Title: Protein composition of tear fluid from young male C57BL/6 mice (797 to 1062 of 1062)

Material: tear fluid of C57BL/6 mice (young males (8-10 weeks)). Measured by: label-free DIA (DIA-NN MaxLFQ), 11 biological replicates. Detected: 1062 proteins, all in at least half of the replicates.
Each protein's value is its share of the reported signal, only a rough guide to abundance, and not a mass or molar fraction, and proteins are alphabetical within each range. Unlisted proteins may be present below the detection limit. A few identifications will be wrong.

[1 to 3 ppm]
Ace (Angiotensin-converting enzyme) [P09470]
Aco1 (Cytoplasmic aconitate hydratase) [P28271]
Adsl (Adenylosuccinate lyase) [P54822]
Aldh9a1 (4-trimethylaminobutyraldehyde dehydrogenase) [Q9JLJ2]
Apoa4 (Apolipoprotein A-IV) [P06728]
Arfip1 (Arfaptin-1) [G5E8V9]
Arl3 (ADP-ribosylation factor-like protein 3) [Q9WUL7]
Arpc3 (Actin-related protein 2/3 complex subunit 3) [Q9JM76]
Atp5f1c (ATP synthase F(1) complex subunit gamma, mitochondrial) [Q91VR2]
Camk1d (Calcium/calmodulin-dependent protein kinase type 1D) [Q8BW96]
Cand1 (Cullin-associated NEDD8-dissociated protein 1) [Q6ZQ38]
Capn5 (Calpain-5) [O08688]
Capza1 (F-actin-capping protein subunit alpha-1) [P47753]
Cdcp3 (Putative DMBT1-like protein) [Q8BZE1]
Cdkn1b (Cyclin-dependent kinase inhibitor 1B) [P46414]
Clint1 (Clathrin interactor 1) [Q99KN9]
Cln5 (Bis(monoacylglycero)phosphate synthase CLN5) [Q3UMW8]
Cmas (N-acylneuraminate cytidylyltransferase) [Q99KK2]
Copz1 (Coatomer subunit zeta-1) [P61924]
Cox16 (Cytochrome c oxidase assembly protein COX16 homolog, mitochondrial) [Q9CR63]
Cpq (Carboxypeptidase Q) [Q9WVJ3]
Crk (Adapter molecule crk) [Q64010]
Csk (Tyrosine-protein kinase CSK) [P41241]
Cycs (Cytochrome c, somatic) [P62897]
Dctn1 (Dynactin subunit 1) [O08788]
Dcxr (L-xylulose reductase) [Q91X52]
Ddx3x (ATP-dependent RNA helicase DDX3X) [Q62167]
Diaph1 (Protein diaphanous homolog 1) [O08808]
Dnajb1 (DnaJ homolog subfamily B member 1) [Q9QYJ3]
Dnm1l (Dynamin-1-like protein) [Q8K1M6]
Dock1 (Dedicator of cytokinesis protein 1) [Q8BUR4]
Dtx3l (E3 ubiquitin-protein ligase DTX3L) [Q3UIR3]
Dync1li1 (Cytoplasmic dynein 1 light intermediate chain 1) [Q8R1Q8]
Echs1 (Enoyl-CoA hydratase, mitochondrial) [Q8BH95]
Eif3d (Eukaryotic translation initiation factor 3 subunit D) [O70194]
Eif3k (Eukaryotic translation initiation factor 3 subunit K) [Q9DBZ5]
Eif4g1 (Eukaryotic translation initiation factor 4 gamma 1) [Q6NZJ6]
Eloc (Elongin-C) [P83940]
Epb41l1 (Band 4.1-like protein 1) [Q9Z2H5]
Erap1 (Endoplasmic reticulum aminopeptidase 1) [Q9EQH2]
Erlin1 (Erlin-1) [Q91X78]
Erp29 (Endoplasmic reticulum resident protein 29) [P57759]
Etf1 (Eukaryotic peptide chain release factor subunit 1) [Q8BWY3]
Fgd3 (FYVE, RhoGEF and PH domain-containing protein 3) [O88842]
Galc (Galactocerebrosidase) [P54818]
Gbe1 (1,4-alpha-glucan-branching enzyme) [Q9D6Y9]
Gbp2 (Guanylate-binding protein 2) [Q9Z0E6]
Gcsh (Glycine cleavage system H protein, mitochondrial) [Q91WK5]
Gfus (GDP-L-fucose synthase) [P23591]
Gnb2 (Guanine nucleotide-binding protein G(I)/G(S)/G(T) subunit beta-2) [P62880]
Got1 (Aspartate aminotransferase, cytoplasmic) [P05201]
Gprc5a (Retinoic acid-induced protein 3) [Q8BHL4]
Grb7 (Growth factor receptor-bound protein 7) [Q03160]
Gsk3b (Glycogen synthase kinase-3 beta) [Q9WV60]
Gss (Glutathione synthetase) [P51855]
Gstt3 (Glutathione S-transferase theta-3) [Q99L20]
H1-5 (Histone H1.5) [P43276]
H2-K1 (H-2 class I histocompatibility antigen, K-B alpha chain) [P01901]
Hexa (Beta-hexosaminidase subunit alpha) [P29416]
Hnrnpa1 (Heterogeneous nuclear ribonucleoprotein A1) [P49312]
Hnrnpa3 (Heterogeneous nuclear ribonucleoprotein A3) [Q8BG05]
Hnrnph1 (Heterogeneous nuclear ribonucleoprotein H) [O35737]
Hnrnpu (Heterogeneous nuclear ribonucleoprotein U) [Q8VEK3]
Ifi204 (Interferon-activable protein 204) [P0DOV2]
Ighg2b (Immunoglobulin heavy constant gamma 2B) [P01867]
Igkv9-120 (Immunoglobulin kappa chain variable 9-120) [P01639]
Il18 (Interleukin-18) [P70380]
Isoc1 (Isochorismatase domain-containing protein 1) [Q91V64]
Klk1b1 (Kallikrein 1-related peptidase b1) [P00755]
Klk1b3 (Kallikrein 1-related peptidase b3) [P00756]
Kpnb1 (Importin subunit beta-1) [P70168]
Krt39 (Keratin, type I cytoskeletal 39) [Q6IFX4]
Krt8 (Keratin, type II cytoskeletal 8) [P11679]
Lrp2 (Low-density lipoprotein receptor-related protein 2) [A2ARV4]
Manf (Mesencephalic astrocyte-derived neurotrophic factor) [Q9CXI5]
Mansc1 (MANSC domain-containing protein 1) [Q9CR33]
Mapre1 (Microtubule-associated protein RP/EB family member 1) [Q61166]
Mia (Melanoma-derived growth regulatory protein) [Q61865]
Mlec (Malectin) [Q6ZQI3]
Mthfd1 (C-1-tetrahydrofolate synthase, cytoplasmic) [Q922D8]
Naga (Alpha-N-acetylgalactosaminidase) [Q9QWR8]
Napa (Alpha-soluble NSF attachment protein) [Q9DB05]
Naxe (NAD(P)H-hydrate epimerase) [Q8K4Z3]
Nme3 (Nucleoside diphosphate kinase 3) [Q9WV85]
Nt5c2 (Cytosolic purine 5'-nucleotidase) [Q3V1L4]
P01636 (Ig kappa chain V-V region MOPC 149)
P01786 (Ig heavy chain V region MOPC 47A)
P01806 (Ig heavy chain V region 441)
P10404 (MLV-related proviral Env polyprotein)
Pafah1b1 (Platelet-activating factor acetylhydrolase IB subunit beta) [P63005]
Pak2 (Serine/threonine-protein kinase PAK 2) [Q8CIN4]
Pc (Pyruvate carboxylase, mitochondrial) [Q05920]
Pdcd10 (Programmed cell death protein 10) [Q8VE70]
Pfdn2 (Prefoldin subunit 2) [O70591]
Phb1 (Prohibitin 1) [P67778]
Pithd1 (PITH domain-containing protein 1) [Q8BWR2]
Pld3 (5'-3' exonuclease PLD3) [O35405]
Ppp1r13l (RelA-associated inhibitor) [Q5I1X5]
Ppp3ca (Protein phosphatase 3 catalytic subunit alpha) [P63328]
Prkaa1 (5'-AMP-activated protein kinase catalytic subunit alpha-1) [Q5EG47]
Prps1 (Ribose-phosphate pyrophosphokinase 1) [Q9D7G0]
Psmb10 (Proteasome subunit beta type-10) [O35955]
Psmc1 (26S proteasome regulatory subunit 4) [P62192]
Pycard (Apoptosis-associated speck-like protein containing a CARD) [Q9EPB4]
Q8WUR0 (Protein C19orf12 homolog)
Q91V76 (Ester hydrolase C11orf54 homolog)
Rab25 (Ras-related protein Rab-25) [Q9WTL2]
Rac2 (Ras-related C3 botulinum toxin substrate 2) [Q05144]
Rad23b (UV excision repair protein RAD23 homolog B) [P54728]
Ranbp1 (Ran-specific GTPase-activating protein) [P34022]
Rpl5 (Large ribosomal subunit protein uL18) [P47962]
Rps5 (Small ribosomal subunit protein uS7) [P97461]
Rps6ka3 (Ribosomal protein S6 kinase alpha-3) [P18654]
Rptn (Repetin) [P97347]
Rtn4 (Reticulon-4) [Q99P72]
Sh3gl2 (Endophilin-A1) [Q62420]
Sh3glb2 (Endophilin-B2) [Q8R3V5]
Skp1 (S-phase kinase-associated protein 1) [Q9WTX5]
Slk (STE20-like serine/threonine-protein kinase) [O54988]
Smpdl3a (Cyclic GMP-AMP phosphodiesterase SMPDL3A) [P70158]
Snx1 (Sorting nexin-1) [Q9WV80]
Spr (Sepiapterin reductase) [Q64105]
Srm (Spermidine synthase) [Q64674]
Srsf6 (Serine/arginine-rich splicing factor 6) [Q3TWW8]
Srsf7 (Serine/arginine-rich splicing factor 7) [Q8BL97]
Ssr1 (Translocon-associated protein subunit alpha) [Q9CY50]
Stx7 (Syntaxin-7) [O70439]
Sumf1 (Formylglycine-generating enzyme) [Q8R0F3]
Sypl1 (Synaptophysin-like protein 1) [O09117]
Tln1 (Talin-1) [P26039]
Tnks1bp1 (182 kDa tankyrase-1-binding protein) [P58871]
Tor3a (Torsin-3A) [Q9ER38]
Ttr (Transthyretin) [P07309]
Twf1 (Twinfilin-1) [Q91YR1]
Uba7 (Ubiquitin-like modifier-activating enzyme 7) [Q9DBK7]
Uggt1 (UDP-glucose:glycoprotein glucosyltransferase 1) [Q6P5E4]
Ugp2 (UTP--glucose-1-phosphate uridylyltransferase) [Q91ZJ5]
Uso1 (General vesicular transport factor p115) [Q9Z1Z0]
Usp4 (Ubiquitin carboxyl-terminal hydrolase 4) [P35123]
Vps29 (Vacuolar protein sorting-associated protein 29) [Q9QZ88]
Wasf2 (Actin-binding protein WASF2) [Q8BH43]
Znf185 (Zinc finger protein 185) [Q62394]

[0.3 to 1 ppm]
Aars1 (Alanine--tRNA ligase, cytoplasmic) [Q8BGQ7]
Afdn (Afadin) [Q9QZQ1]
Aif1l (Allograft inflammatory factor 1-like) [Q9EQX4]
Ap1m2 (AP-1 complex subunit mu-2) [Q9WVP1]
Ap2b1 (AP-2 complex subunit beta) [Q9DBG3]
Apip (Methylthioribulose-1-phosphate dehydratase) [Q9WVQ5]
Arhgap27 (Rho GTPase-activating protein 27) [A2AB59]
Ass1 (Argininosuccinate synthase) [P16460]
Atg3 (Ubiquitin-like-conjugating enzyme ATG3) [Q9CPX6]
Atp1a1 (Sodium/potassium-transporting ATPase subunit alpha-1) [Q8VDN2]
Atp5pd (ATP synthase peripheral stalk subunit d, mitochondrial) [Q9DCX2]
Atp5po (ATP synthase peripheral stalk subunit OSCP, mitochondrial) [Q9DB20]
Atp6v0d1 (V-type proton ATPase subunit d 1) [P51863]
Cab39l (Calcium-binding protein 39-like) [Q9DB16]
Calm4 (Calmodulin-4) [Q9JM83]
Casp3 (Caspase-3) [P70677]
Ccl9 (C-C motif chemokine 9) [P51670]
Chchd2 (Coiled-coil-helix-coiled-coil-helix domain-containing protein 2) [Q9D1L0]
Chit1 (Chitotriosidase-1) [Q9D7Q1]
Cryl1 (Lambda-crystallin homolog) [Q99KP3]
Ddi2 (Protein DDI1 homolog 2) [A2ADY9]
Dmkn (Dermokine) [Q6P253]
Dnajb11 (DnaJ homolog subfamily B member 11) [Q99KV1]
Dync1i2 (Cytoplasmic dynein 1 intermediate chain 2) [O88487]
Edem2 (ER degradation-enhancing alpha-mannosidase-like protein 2) [Q8BJT9]
Eif4e (Eukaryotic translation initiation factor 4E) [P63073]
Endod1 (Endonuclease domain-containing 1 protein) [Q8C522]
Erlec1 (Endoplasmic reticulum lectin 1) [Q8VEH8]
Ewsr1 (RNA-binding protein EWS) [Q61545]
F11r (Junctional adhesion molecule A) [O88792]
Fis1 (Mitochondrial fission 1 protein) [Q9CQ92]
Fscn1 (Fascin) [Q61553]
Gale (UDP-glucose 4-epimerase) [Q8R059]
Gart (Trifunctional purine biosynthetic protein adenosine-3) [Q64737]
Gclc (Glutamate--cysteine ligase catalytic subunit) [P97494]
Ghr (Growth hormone receptor) [P16882]
Glud1 (Glutamate dehydrogenase 1, mitochondrial) [P26443]
Gmppa (Mannose-1-phosphate guanylyltransferase regulatory subunit alpha) [Q922H4]
Gphn (Gephyrin) [Q8BUV3]
Gusb (Beta-glucuronidase) [P12265]
Hk1 (Hexokinase-1) [P17710]
Hmgcs1 (Hydroxymethylglutaryl-CoA synthase, cytoplasmic) [Q8JZK9]
Hp1bp3 (Heterochromatin protein 1-binding protein 3) [Q3TEA8]
Kif21a (Kinesin-like protein KIF21A) [Q9QXL2]
Lad1 (Ladinin-1) [P57016]
Lamc2 (Laminin subunit gamma-2) [Q61092]
Lin7c (Protein lin-7 homolog C) [O88952]
Lrrc59 (Leucine-rich repeat-containing protein 59) [Q922Q8]
Lrrfip1 (Leucine-rich repeat flightless-interacting protein 1) [Q3UZ39]
Ly96 (Lymphocyte antigen 96) [Q9JHF9]
Mat2b (Methionine adenosyltransferase 2 subunit beta) [Q99LB6]
Metap2 (Methionine aminopeptidase 2) [O08663]
Mri1 (Methylthioribose-1-phosphate isomerase) [Q9CQT1]
Myg1 (MYG1 exonuclease) [Q9JK81]
Nectin4 (Nectin-4) [Q8R007]
Nhlrc2 (NHL repeat-containing protein 2) [Q8BZW8]
Nsf (Vesicle-fusing ATPase) [P46460]
Nt5c (5'(3')-deoxyribonucleotidase, cytosolic type) [Q9JM14]
Oasl1 (2'-5'-oligoadenylate synthase-like protein 1) [Q8VI94]
Olfml3 (Olfactomedin-like protein 3) [Q8BK62]
Oxct1 (Succinyl-CoA:3-ketoacid coenzyme A transferase 1, mitochondrial) [Q9D0K2]
P01843 (Ig lambda-1 chain C region)
P18525 (Ig heavy chain V region 5-84)
P3h4 (Endoplasmic reticulum protein SC65) [Q8K2B0]
Papln (Papilin) [Q9EPX2]
Pdha1 (Pyruvate dehydrogenase E1 component subunit alpha, somatic form, mitochondrial) [P35486]
Pfkl (ATP-dependent 6-phosphofructokinase, liver type) [P12382]
Pgm1 (Phosphoglucomutase-1) [Q9D0F9]
Pgrmc1 (Membrane-associated progesterone receptor component 1) [O55022]
Phyhip (Phytanoyl-CoA hydroxylase-interacting protein) [Q8K0S0]
Ppp1r12a (Protein phosphatase 1 regulatory subunit 12A) [Q9DBR7]
Proser2 (Proline and serine-rich protein 2) [Q8C5R2]
Prss8 (Prostasin) [Q9ESD1]
Psmc4 (26S proteasome regulatory subunit 6B) [P54775]
Psmd7 (26S proteasome non-ATPase regulatory subunit 7) [P26516]
Qsox2 (Sulfhydryl oxidase 2) [Q3TMX7]
Rab10 (Ras-related protein Rab-10) [P61027]
Rab18 (Ras-related protein Rab-18) [P35293]
Rab5c (Ras-related protein Rab-5C) [P35278]
Rbp1 (Retinol-binding protein 1) [Q00915]
Rnaset2a/Rnaset2b (Ribonuclease T2-A) [C0HKG5]
Rpl3 (Large ribosomal subunit protein uL3) [P27659]
Rpl31 (Large ribosomal subunit protein eL31) [P62900]
Rpl36a (Large ribosomal subunit protein eL42) [P83882]
Rpn1 (Dolichyl-diphosphooligosaccharide--protein glycosyltransferase subunit 1) [Q91YQ5]
Rpn2 (Dolichyl-diphosphooligosaccharide--protein glycosyltransferase subunit 2) [Q9DBG6]
Rps17 (Small ribosomal subunit protein eS17) [P63276]
Ruvbl1 (RuvB-like 1) [P60122]
Sec23a (Protein transport protein Sec23A) [Q01405]
Sfpq (Splicing factor, proline- and glutamine-rich) [Q8VIJ6]
Shmt1 (Serine hydroxymethyltransferase, cytosolic) [P50431]
Sod2 (Superoxide dismutase [Mn], mitochondrial) [P09671]
Sorbs1 (Sorbin and SH3 domain-containing protein 1) [Q62417]
Sprr3 (Small proline-rich protein 3) [O09116]
Sptbn1 (Spectrin beta chain, non-erythrocytic 1) [Q62261]
Stk24 (Serine/threonine-protein kinase 24) [Q99KH8]
Strn (Striatin) [O55106]
Sytl1 (Synaptotagmin-like protein 1) [Q99N80]
Tardbp (TAR DNA-binding protein 43) [Q921F2]
Tff1 (Trefoil factor 1) [Q08423]
Tjp3 (Tight junction protein ZO-3) [Q9QXY1]
Tpm4 (Tropomyosin alpha-4 chain) [Q6IRU2]
Treh (Trehalase) [Q9JLT2]
Tufm (Elongation factor Tu, mitochondrial) [Q8BFR5]
Txnrd1 (Thioredoxin reductase 1, cytoplasmic) [Q9JMH6]
Uap1l1 (UDP-N-acetylhexosamine pyrophosphorylase-like protein 1) [Q3TW96]
Ube2k (Ubiquitin-conjugating enzyme E2 K) [P61087]
Umod (Uromodulin) [Q91X17]
Vars1 (Valine--tRNA ligase) [Q9Z1Q9]
Wfdc18 (WAP four-disulfide core domain protein 18) [P62810]

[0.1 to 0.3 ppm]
Acyp1 (Acylphosphatase-1) [P56376]
Arf6 (ADP-ribosylation factor 6) [P62331]
Arih1 (E3 ubiquitin-protein ligase ARIH1) [Q9Z1K5]
Bcas1 (Breast carcinoma-amplified sequence 1 homolog) [Q80YN3]
Cox6b1 (Cytochrome c oxidase subunit 6B1) [P56391]
Eif3f (Eukaryotic translation initiation factor 3 subunit F) [Q9DCH4]
Fth1 (Ferritin heavy chain) [P09528]
Idh2 (Isocitrate dehydrogenase [NADP], mitochondrial) [P54071]
Lratd1 (Protein LRATD1) [Q9D650]
Manba (Beta-mannosidase) [Q8K2I4]
Rala (Ras-related protein Ral-A) [P63321]
Rps7 (Small ribosomal subunit protein eS7) [P62082]
Sbsn (Suprabasin) [Q8CIT9]
Stat3 (Signal transducer and activator of transcription 3) [P42227]